## peptidylprolyl isomerase (FKBP10) in Sus scrofa

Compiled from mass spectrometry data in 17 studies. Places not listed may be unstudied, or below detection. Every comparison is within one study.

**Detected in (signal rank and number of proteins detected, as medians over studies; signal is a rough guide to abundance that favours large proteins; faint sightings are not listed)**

  anterior pituitary cells | #480 of 6400 (1 study)
  endometrium | #470 of 5100 (1 study)
  granulosa cells | #480 of 3700 (2 studies, 390 to 570)
  airway leukocytes | #460 of 2400 (1 study)
  breast | #540 of 2200 (1 study)
  articular cartilage | #270 of 520 (1 study)
  lung | #1200 of 6100 (1 study)
  artery | #760 of 2100 (1 study)
  longissimus dorsi muscle | #1300 of 5100 (1 study)
  liver | #2500 of 5600 (1 study)
  skeletal muscle | #1800 of 3000 (1 study)
  lung upper lobe | #2000 of 2900 (1 study)
  left atrium | #2700 of 5200 (1 study)
  lung lower lobe | #2200 of 3200 (1 study)
  right ventricle | #2800 of 5000 (1 study)
  right atrium | #2900 of 5200 (1 study)
  lung | #2800 of 4600 (1 study)
  pituitary gland | #3400 of 6400 (1 study)
  pancreas | #3500 of 6500 (2 studies, 2600 to 4300)
  left ventricle | #3200 of 5000 (1 study)

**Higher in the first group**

  Duchenne muscular dystrophy model (DMD exon 52 deletion) vs wild type, in skeletal muscle (tibialis cranialis) of 3.5-month-old pigs: 3.1-fold (n=3)

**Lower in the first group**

  6 months vs 0 months old, large-body Lijiang pigs, in longissimus dorsi muscle of large-body Lijiang pigs: 2.9-fold (n=3)
  6 months vs 0 months old, small-body Lijiang pigs, in longissimus dorsi muscle of small-body Lijiang pigs: 4.1-fold (n=3)